**FTN_1316 Type IV / VI secretion system DotU domain-containing protein in Francisella tularensis**

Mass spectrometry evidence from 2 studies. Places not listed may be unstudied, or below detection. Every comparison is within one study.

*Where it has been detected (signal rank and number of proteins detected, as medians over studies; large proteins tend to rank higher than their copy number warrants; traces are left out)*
- cultured cells — rank 770 of 1300 (1 study)

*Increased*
- membrane-enriched fraction of Francisella tularensis subsp. novicida U112 cultures; lpxD1 null mutant vs wild type, both at 18 °C: 4.9-fold (n=3)
- membrane-enriched fraction of Francisella tularensis subsp. novicida U112 cultures; lpxD1 null mutant vs wild type, both at 21 °C: 5.5-fold (n=3)
- membrane-enriched fraction of Francisella tularensis subsp. novicida U112 cultures; lpxD1 null mutant vs wild type, both at 25 °C: 7.6-fold (n=3)
- membrane-enriched fraction of Francisella tularensis subsp. novicida U112 cultures; lpxL null mutant vs wild type, both at 37 °C: 3.7-fold (n=3)

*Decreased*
- Francisella novicida U112 (CIP56.12) bacterial cultures grown in MMH medium to late logarithmic phase; ldcF deletion vs wild type: 2-fold (n=5)
- membrane-enriched fraction of Francisella tularensis subsp. novicida U112 cultures; lpxL null mutant vs wild type, both at 21 °C: 2.3-fold (n=3)